RPS24 (Small ribosomal subunit protein eS24) in Bos taurus [Q56JU9]

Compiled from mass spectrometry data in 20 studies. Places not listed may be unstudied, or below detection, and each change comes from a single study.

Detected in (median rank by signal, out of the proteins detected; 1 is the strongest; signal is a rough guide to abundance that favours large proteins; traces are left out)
• soft palate epithelial cells (Bos taurus with Foot-and-mouth disease virus) [#150 of 2400 (1 study)]
• granulosa cells [#490 of 4100 (1 study)]
• blastocyst [#380 of 2200 (2 studies, 320 to 440)]
• submandibular gland [#520 of 3100 (1 study)]
• MDBK cells [#660 of 3100 (1 study)]
• MDBK cells (Bos taurus with Caprine alphaherpesvirus 1) [#660 of 3100 (1 study)]
• peripheral blood lymphocytes [#540 of 1900 (1 study)]
• anterior pituitary [#860 of 3800 (1 study)]
• endometrial epithelial cells [#590 of 1700 (1 study)]
• kidney [#1100 of 5200 (1 study)]
• cumulus cells [#830 of 2100 (1 study)]
• rumen epithelium [#1000 of 3000 (1 study)]
• testis [#1700 of 4400 (1 study)]
• corpus luteum [#1100 of 1700 (1 study)]
• arcuate nucleus [#2000 of 4300 (1 study)]

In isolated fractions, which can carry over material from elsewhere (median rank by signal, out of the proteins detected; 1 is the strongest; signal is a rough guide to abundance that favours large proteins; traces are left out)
• uterine fluid, extracellular vesicles [#180 of 1600 (2 studies, 140 to 220)]

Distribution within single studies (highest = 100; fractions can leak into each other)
• blastocyst 100, 8-12 cell embryo 20, 4-6 cell embryo 19

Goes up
• pregnancy month >7 vs month 1-2 — corpus luteum of German Fleckvieh dairy cows — 2× (n=8)
• blastocyst vs 8-12 cell stage — pools of 4 in vivo-developed embryos from Holstein donor cows — 6× (n=4)

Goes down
• conventional differentiation medium vs undifferentiated myoblasts in myoblast medium — primary bovine myoblast lines derived from skeletal muscle and expanded in culture — 1.6× (n=2)

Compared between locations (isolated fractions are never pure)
• outer cortex region 1 vs outer cortex region 2 — insoluble fraction of lens cortex fiber cells from bovine lenses — 3.5× higher (n=4)